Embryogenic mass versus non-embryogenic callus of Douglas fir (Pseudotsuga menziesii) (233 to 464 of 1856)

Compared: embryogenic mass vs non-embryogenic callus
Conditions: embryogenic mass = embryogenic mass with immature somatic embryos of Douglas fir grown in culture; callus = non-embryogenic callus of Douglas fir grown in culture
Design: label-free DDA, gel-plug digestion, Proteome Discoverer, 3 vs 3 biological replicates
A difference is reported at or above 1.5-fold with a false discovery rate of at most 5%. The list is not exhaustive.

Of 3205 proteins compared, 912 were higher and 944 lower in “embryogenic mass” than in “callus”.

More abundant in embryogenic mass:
PSME_00041425-RA (annexin D1)	12x, q=0.004
PSME_00017046-RA (heat shock 70 kDa protein, mitochondrial)	12x, q=0.002
PSME_00041516-RA (GDSL esterase/lipase At4g01130 isoform X1)	12x, q=0.0003
PSME_00015976-RA (FACT complex subunit SSRP1)	12x, q=0.008
PSME_00048225-RA (non-specific lipid-transfer protein-like)	12x, q=0.0004
PSME_00051006-RA (24-methylene lophenol C-24 methyltransferase)	12x, q=0.002
PSME_00006615-RA (DNA replication licensing factor MCM7-like isoform X2)	12x, q=0.0001
PSME_00032667-RA (histone acetyltransferase type B catalytic subunit)	12x, q=7e-05
PSME_00031559-RA (probable methyltransferase PMT21)	11x, q=0.0006
PSME_00029181-RA (retinol dehydrogenase 12-like isoform X1)	11x, q=0.002
PSME_00028086-RA (RNA-binding protein 39)	11x, q=0.0001
PSME_00036909-RA (protein EXORDIUM-like 1)	11x, q=0.01
PSME_00019330-RA (reticulon-like protein B1)	11x, q=0.001
PSME_00005921-RA (isoleucyl-tRNA synthetase family protein)	10x, q=0.0001
PSME_00056101-RA (mitochondrial import inner membrane translocase subunit TIM17-2-like)	10x, q=0.0003
PSME_00016489-RA	10x, q=0.0004
PSME_00032528-RA (60S ribosomal protein L36-2-like)	9.9x, q=0.002
PSME_00011579-RA (50S ribosomal protein L5, chloroplastic)	9.9x, q=0.0006
PSME_00014113-RA (WD-40 repeat-containing protein MSI1)	9.8x, q=0.001
PSME_00006922-RA (N-alpha-acetyltransferase 15, NatA auxiliary subunit-like isoform X2)	9.7x, q=0.001
PSME_00003897-RA (protein argonaute 10, partial)	9.7x, q=0.003
PSME_00024031-RA (UF642 l-GalL-responsive protein 1)	9.6x, q=0.0004
PSME_00002229-RA (60S ribosomal protein L13a-4)	9.5x, q=0.0001
PSME_00010716-RA (acyl-CoA-binding domain-containing protein 4)	9.5x, q=0.006
PSME_00044624-RA (glutelin type-A 1-like)	9.5x, q=0.0003
PSME_00026848-RA (zinc finger CCCH domain-containing protein 55 isoform X2)	9.3x, q=0.0004
PSME_00002671-RA (60S ribosomal protein L23a-like)	9.1x, q=0.0009
PSME_00009293-RA (histone H1 linker)	9x, q=0.01
PSME_00017058-RA (Uncharacterized protein isoform 2)	8.9x, q=0.0005
PSME_00024750-RA (quinolinate synthase, chloroplastic)	8.8x, q=0.003
PSME_00002523-RA (V-type proton ATPase subunit a3)	8.6x, q=0.0005
PSME_00049394-RA (ROP interactive partner 5 isoform 2)	8.6x, q=4e-05
PSME_00030801-RA (glycine-rich RNA-binding protein GRP1A-like)	8.5x, q=3e-05
PSME_00036920-RA (nucleolar protein 56-like)	8.5x, q=0.0007
PSME_00019619-RA (40S ribosomal protein S24-1)	8.5x, q=0.003
PSME_00020689-RA (lysosomal beta glucosidase)	8.4x, q=2e-05
PSME_00003126-RA (UDP-glucose:glycoprotein glucosyltransferase-like)	8.3x, q=0.004
PSME_00005312-RA (proteinaceous RNase P 1, chloroplastic/mitochondrial-like)	8.3x, q=0.001
PSME_00009118-RA (embryonic protein DC-8 isoform X1)	8.3x, q=0.002
PSME_00000033-RA (probable protein arginine N-methyltransferase 1)	8.2x, q=0.0003
PSME_00020560-RA (flowering time control protein FCA isoform X4)	8.1x, q=0.009
PSME_00015981-RA (ABC transporter F family member 1-like)	8.1x, q=0.0003
PSME_00037349-RA (spartin-like)	8.1x, q=0.01
PSME_00055611-RA (delta(24)-sterol reductase)	7.9x, q=0.0004
PSME_00006860-RA (ubiquitin carboxyl-terminal hydrolase 13 isoform X1)	7.9x, q=0.004
PSME_00010598-RA (protein trichome birefringence-like 36)	7.9x, q=0.008
PSME_00055770-RA (leucine-rich repeat extensin-like protein 4)	7.7x, q=7e-05
PSME_00014613-RA (DNA replication licensing factor MCM6)	7.7x, q=0.0003
PSME_00004180-RA (probable 26S proteasome non-ATPase regulatory subunit 3)	7.7x, q=0.0008
PSME_00000155-RA (probable leucine-rich repeat receptor-like protein kinase At1g35710)	7.7x, q=0.001
PSME_00004165-RA (eukaryotic translation initiation factor 4G-like)	7.7x, q=0.0006
PSME_00051235-RA (2-methyl-6-phytyl-1,4-hydroquinone methyltransferase, chloroplastic-like)	7.6x, q=0.009
PSME_00005334-RA (actin)	7.6x, q=0.001
PSME_00042725-RA (60S ribosomal protein L26-1)	7.6x, q=0.0006
PSME_00004541-RA (Purple acid phosphatase precursor, putative)	7.5x, q=0.0001
PSME_00026039-RA (ATP-citrate synthase alpha chain protein 2)	7.4x, q=3e-05
PSME_00002291-RA (60S ribosomal protein L27a-3)	7.4x, q=0.004
PSME_00040688-RA (serine/arginine-rich splicing factor RSZ22A-like isoform X1)	7.3x, q=0.0003

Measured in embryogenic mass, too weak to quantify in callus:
PSME_00019799-RA (cyclin-dependent kinase C-2-like)	3/3 replicates
PSME_00004036-RA (mannosyl-oligosaccharide 1,2-alpha-mannosidase MNS1 isoform X1)	3/3 replicates
PSME_00005403-RA	3/3 replicates
PSME_00017983-RA (probable xyloglucan endotransglucosylase/hydrolase protein 23)	3/3 replicates
PSME_00006694-RA (flavonoid 3'-monooxygenase)	3/3 replicates
PSME_00002125-RA (187-kDa microtubule-associated protein AIR9 isoform X1)	3/3 replicates
PSME_00039672-RA (stress-related protein-like)	3/3 replicates
PSME_00000104-RA (glutamate decarboxylase 1)	3/3 replicates
PSME_00009029-RA (kinesin-like protein KCA2 isoform X1)	3/3 replicates
PSME_00030752-RA (glucan endo-1,3-beta-glucosidase 12-like)	3/3 replicates
PSME_00011987-RA (splicing factor U2af small subunit B-like)	3/3 replicates
PSME_00020212-RA (guanylate-binding protein 5)	3/3 replicates
PSME_00040453-RA (IAA-amino acid hydrolase ILR1-like 5 isoform X1)	3/3 replicates
PSME_00000378-RA (calponin homology domain-containing protein DDB_G0272472)	3/3 replicates
PSME_00008044-RA (ubiquitin carboxyl-terminal hydrolase 12 isoform X2)	3/3 replicates
PSME_00049674-RA (alkaline/neutral invertase CINV2-like)	3/3 replicates
PSME_00023615-RA (gamma tubulin)	3/3 replicates
PSME_00037888-RA (fibrous sheath CABYR-binding protein-like isoform X2)	3/3 replicates
PSME_00020959-RA (nucleolar protein 16)	3/3 replicates
PSME_00006399-RA (5'-adenylylsulfate reductase 3, chloroplastic)	3/3 replicates
PSME_00019484-RA (putative eukaryotic translation initiation factor 5-2)	3/3 replicates
PSME_00052862-RA (heat shock cognate 70 kDa protein 2)	3/3 replicates
PSME_00018130-RA (zinc finger protein 622 isoform X1)	3/3 replicates
PSME_00001240-RA (myosin-9)	3/3 replicates
PSME_00028821-RA (replication protein A 70 kDa DNA-binding subunit B-like)	3/3 replicates
PSME_00036102-RA (neutral ceramidase-like)	3/3 replicates
PSME_00002373-RA (transcription elongation factor A protein 1-like)	3/3 replicates
PSME_00000943-RA (probable eukaryotic translation initiation factor 5-1)	3/3 replicates
PSME_00010917-RA (soluble starch synthase 1, chloroplastic/amyloplastic)	3/3 replicates
PSME_00020082-RA (protein MTL1-like)	3/3 replicates
PSME_00007237-RA (embryonic protein DC-8)	3/3 replicates
PSME_00038214-RA (ankyrin repeat domain-containing protein, chloroplastic)	3/3 replicates
PSME_00046308-RA (protein HOTHEAD-like isoform X3)	3/3 replicates
PSME_00036525-RA (serine carboxypeptidase-like 27)	3/3 replicates
PSME_00043986-RA (Uncharacterized protein TCM_046763)	3/3 replicates
PSME_00009548-RA (pathogenesis-related protein PR-4)	3/3 replicates
PSME_00023846-RA (LOW QUALITY PROTEIN: replication protein A 70 kDa DNA-binding subunit A-like)	3/3 replicates
PSME_00008985-RA (histidine--tRNA ligase)	3/3 replicates
PSME_00003184-RA (60S ribosomal protein L24-1 isoform 1)	3/3 replicates
PSME_00012519-RA (cell division control protein 2 homolog)	3/3 replicates
PSME_00007346-RA (DNA-directed RNA polymerase II subunit RPB2)	3/3 replicates
PSME_00031543-RA (40S ribosomal protein S2-2-like)	3/3 replicates
PSME_00000924-RA (DNA polymerase delta subunit 3-like isoform X1)	3/3 replicates
PSME_00027428-RA	3/3 replicates
PSME_00020576-RA (protein ECERIFERUM 26-like)	3/3 replicates
PSME_00029091-RA (signal recognition particle subunit SRP68)	3/3 replicates
PSME_00006443-RA (4-coumarate--CoA ligase-like 5)	3/3 replicates
PSME_00003192-RA (EH domain-containing protein 1)	3/3 replicates
PSME_00036627-RA (transcription elongation factor s-II, putative)	3/3 replicates
PSME_00024781-RA (15-cis-phytoene desaturase, chloroplastic/chromoplastic-like)	3/3 replicates
PSME_00032632-RA (Elongation factor Ts)	3/3 replicates
PSME_00037366-RA (probable aquaporin PIP2-8)	3/3 replicates
PSME_00006963-RA (DNA (cytosine-5)-methyltransferase 1-like isoform X2)	3/3 replicates
PSME_00007733-RA (partner of Y14 and mago)	3/3 replicates
PSME_00000790-RA (cullin-4)	3/3 replicates
PSME_00022106-RA (translationally-controlled tumor protein homolog)	3/3 replicates
PSME_00036140-RA (pheophorbide a oxygenase, chloroplastic)	3/3 replicates
PSME_00024264-RA (1,4-alpha-glucan-branching enzyme 1, chloroplastic/amyloplastic-like isoform X1)	3/3 replicates

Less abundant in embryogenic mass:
PSME_00035247-RA (mannose-6-phosphate isomerase 1-like)	20x, q=0.0007
PSME_00009938-RA (catalase isozyme 1-like)	20x, q=0.0001
PSME_00020574-RA (fasciclin-like arabinogalactan protein 4)	19x, q=0.0002
PSME_00005540-RA (probably inactive leucine-rich repeat receptor-like protein kinase IMK2)	19x, q=0.0001
PSME_00002733-RA (linoleate 9S-lipoxygenase 6-like)	19x, q=9e-05
PSME_00000912-RA (2-oxoisovalerate dehydrogenase subunit beta 1, mitochondrial isoform X1)	19x, q=0.001
PSME_00011848-RA (probable low-specificity L-threonine aldolase 1 isoform X1)	18x, q=0.0001
PSME_00030070-RA (beta-glucosidase 12-like isoform X2)	18x, q=0.0004
PSME_00032518-RA (thaumatin-like protein 1)	18x, q=0.0002
PSME_00055559-RA (3-oxo-Delta(4,5)-steroid 5-beta-reductase)	18x, q=9e-05
PSME_00035266-RA (7-deoxyloganetin glucosyltransferase)	18x, q=7e-05
PSME_00047569-RA (glucan endo-1,3-beta-glucosidase-like)	17x, q=0.0002
PSME_00049441-RA (indole-3-acetic acid-amido synthetase GH3.6)	17x, q=0.002
PSME_00016643-RA (8-hydroxygeraniol dehydrogenase-like)	16x, q=0.0002
PSME_00018305-RA (probable nucleoredoxin 1)	16x, q=0.0003
PSME_00035682-RA (cysteine-rich repeat secretory protein 15-like isoform X1)	16x, q=0.004
PSME_00004258-RA (asparagine synthetase)	15x, q=0.0001
PSME_00045694-RA (caffeoylshikimate esterase)	15x, q=0.0005
PSME_00047699-RA (probable sarcosine oxidase)	15x, q=4e-05
PSME_00047648-RA (LOW QUALITY PROTEIN: GDSL esterase/lipase At4g01130)	15x, q=0.0004
PSME_00003390-RA (catalase isozyme 1-like)	15x, q=0.004
PSME_00002673-RA (sister chromatid cohesion 1 protein 4)	15x, q=0.0002
PSME_00033307-RA (Serine carboxypeptidase-like 35)	15x, q=1e-05
PSME_00003381-RA (senescence/dehydration-associated protein)	15x, q=0.01
PSME_00005278-RA (Ferritin 4 isoform 1)	14x, q=2e-05
PSME_00002333-RA (probable carboxylesterase 15)	14x, q=0.01
PSME_00030936-RA (Cellulase protein)	14x, q=0.002
PSME_00010657-RA (probable galactinol--sucrose galactosyltransferase 6)	14x, q=0.0002
PSME_00038262-RA (peroxidase 12-like)	14x, q=0.002
PSME_00025197-RA (protein notum homolog)	14x, q=0.0005
PSME_00016462-RA (peroxidase 72-like)	14x, q=1e-05
PSME_00013623-RA (peroxidase 56-like, partial)	14x, q=0.001
PSME_00021228-RA (anthocyanidin reductase)	14x, q=0.006
PSME_00005252-RA (subtilisin-like protease)	13x, q=2e-05
PSME_00021218-RA (glucan endo-1,3-beta-glucosidase 12)	13x, q=0.0008
PSME_00011716-RA (phenylalanine ammonia-lyase)	13x, q=3e-05
PSME_00006653-RA (3-ketoacyl-CoA thiolase 2, peroxisomal isoform X1)	13x, q=0.002
PSME_00000628-RA (Fatty acid hydroxylase superfamily isoform 2)	13x, q=0.0007
PSME_00043968-RA (pectinesterase)	13x, q=0.0002
PSME_00004931-RA (SGS domain-containing protein isoform 1)	13x, q=1e-05
PSME_00030829-RA (indole-3-acetic acid-amido synthetase GH3.6)	12x, q=0.0005
PSME_00045480-RA (mannose-1-phosphate guanylyltransferase 1-like isoform X1)	12x, q=0.001
PSME_00024754-RA (probable beta-D-xylosidase 7)	12x, q=4e-05
PSME_00050927-RA (pathogenesis-related protein bet V I family protein)	12x, q=0.0008
PSME_00010853-RA (CO(2)-response secreted protease)	12x, q=0.0006
PSME_00050308-RA (thioredoxin F-type, chloroplastic-like)	12x, q=6e-05
PSME_00047416-RA	12x, q=0.04
PSME_00004761-RA (salicylate carboxymethyltransferase)	12x, q=0.0004
PSME_00015702-RA (probable trans-2-enoyl-CoA reductase, mitochondrial)	11x, q=0.0001
PSME_00013602-RA (probable chalcone--flavonone isomerase 3)	11x, q=0.0007
PSME_00023028-RA (ABC transporter B family member 15-like)	11x, q=0.0002
PSME_00022590-RA (probable glutathione S-transferase parC)	11x, q=0.0007
PSME_00047559-RA (cationic peroxidase 1-like)	11x, q=0.01
PSME_00007206-RA (protein BONZAI 1-like)	11x, q=0.0002
PSME_00038261-RA (peroxidase 12)	11x, q=0.0001
PSME_00017116-RA (lipase-like PAD4)	11x, q=0.0006
PSME_00005757-RA (3-ketoacyl-CoA reductase 1 isoform 1)	11x, q=2e-05
PSME_00031401-RA (probable quinone oxidoreductase)	11x, q=1e-05

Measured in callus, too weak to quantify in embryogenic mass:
PSME_00047503-RA (2-methylene-furan-3-one reductase-like)	3/3 replicates
PSME_00033405-RA (glutamate decarboxylase isoform2)	3/3 replicates
PSME_00032197-RA (catalase-3)	3/3 replicates
PSME_00034672-RA (aldehyde dehydrogenase family 2 member C4)	3/3 replicates
PSME_00007952-RA (hydrolase, hydrolyzing O-glycosyl compounds, putative)	3/3 replicates
PSME_00023406-RA (protein STRICTOSIDINE SYNTHASE-LIKE 6)	3/3 replicates
PSME_00036010-RA (heme-binding-like protein At3g10130, chloroplastic)	3/3 replicates
PSME_00055640-RA (protein TORNADO 2)	3/3 replicates
PSME_00001855-RA (ribonucleoprotein, chloroplast, putative)	3/3 replicates
PSME_00003541-RA (lipase-like PAD4)	3/3 replicates
PSME_00043872-RA (LOW QUALITY PROTEIN: phospholipase A1-IIdelta)	3/3 replicates
PSME_00057169-RA (glyceraldehyde-3-phosphate dehydrogenase B)	3/3 replicates
PSME_00044462-RA (CO(2)-response secreted protease)	3/3 replicates
PSME_00024970-RA (calcium-dependent phosphotriesterase superfamily protein)	3/3 replicates
PSME_00030838-RA (probable carboxylesterase 8-like)	3/3 replicates
PSME_00035901-RA (glycine-rich cell wall structural protein-like)	3/3 replicates
PSME_00007262-RA (bilirubin oxidase-like)	3/3 replicates
PSME_00007695-RA (phospho-2-dehydro-3-deoxyheptonate aldolase 2, chloroplastic)	3/3 replicates
PSME_00025786-RA (purple acid phosphatase 22)	3/3 replicates
PSME_00040755-RA (glyceraldehyde-3-phosphate dehydrogenase B, chloroplastic-like)	3/3 replicates
PSME_00014093-RA (alpha-galactosidase isoform X1)	3/3 replicates
PSME_00001508-RA (uninformative)	3/3 replicates
PSME_00032617-RA (aspartic proteinase nepenthesin-2-like)	3/3 replicates
PSME_00020187-RA (peroxisomal fatty acid beta-oxidation multifunctional protein AIM1-like)	3/3 replicates
PSME_00056544-RA (dirigent protein 22-like)	3/3 replicates
PSME_00054409-RA (Eukaryotic aspartyl protease family protein, putative isoform 4, partial)	3/3 replicates
PSME_00044712-RA (aarF domain-containing protein kinase 4)	3/3 replicates
PSME_00020894-RA (allene oxide synthase)	3/3 replicates
PSME_00029052-RA (hydroxymethylglutaryl-CoA lyase, mitochondrial-like isoform X1)	3/3 replicates
PSME_00053185-RA (uncharacterized oxidoreductase At4g09670)	3/3 replicates
PSME_00034854-RA (dihydroflavonol-4-reductase-like)	3/3 replicates
PSME_00019983-RA (glucan endo-1,3-beta-glucosidase, acidic isoform-like)	3/3 replicates
PSME_00014516-RA (zeaxanthin epoxidase, chloroplastic)	3/3 replicates
PSME_00037940-RA (putative receptor-like protein kinase At4g00960)	3/3 replicates
PSME_00040732-RA (probable phospholipid hydroperoxide glutathione peroxidase)	3/3 replicates
PSME_00004314-RA (uninformative)	3/3 replicates
PSME_00024124-RA (7-deoxyloganetin glucosyltransferase-like)	3/3 replicates
PSME_00001518-RA (beta-glucosidase 24-like)	3/3 replicates
PSME_00019896-RA (tRNA (guanine-N(7)-)-methyltransferase)	3/3 replicates
PSME_00039380-RA (protein HOTHEAD-like isoform X1)	3/3 replicates
PSME_00009970-RA (vignain-like)	3/3 replicates
PSME_00009575-RA (betaine aldehyde dehydrogenase 2-like)	3/3 replicates
PSME_00049784-RA (light-regulated protein)	3/3 replicates
PSME_00029194-RA (2-oxoglutarate-iron(II)-dependent oxygenase)	3/3 replicates
PSME_00026147-RA (4-coumarate--CoA ligase-like 7)	3/3 replicates
PSME_00015569-RA (4-coumarate--CoA ligase 2)	3/3 replicates
PSME_00052358-RA (germin-like protein subfamily 1 member 1)	3/3 replicates
PSME_00037402-RA (peroxidase 4-like)	3/3 replicates
PSME_00002905-RA (heparanase-like protein 3)	3/3 replicates
PSME_00056674-RA (cysteine-rich repeat secretory protein 15-like isoform X1)	3/3 replicates
PSME_00019076-RA (Uncharacterized protein TCM_025858)	3/3 replicates
PSME_00031660-RA (subtilisin-like protease SBT3.5)	3/3 replicates
PSME_00021747-RA (Defensin MtDef4.4)	3/3 replicates
PSME_00014939-RA (Eukaryotic aspartyl protease family protein, putative isoform 1)	3/3 replicates
PSME_00002681-RA (hydroquinone glucosyltransferase-like)	3/3 replicates
PSME_00016221-RA (alcohol dehydrogenase 3)	3/3 replicates
PSME_00025694-RA (polygalacturonase)	3/3 replicates
PSME_00018733-RA (carotenoid 9,10(9',10')-cleavage dioxygenase)	3/3 replicates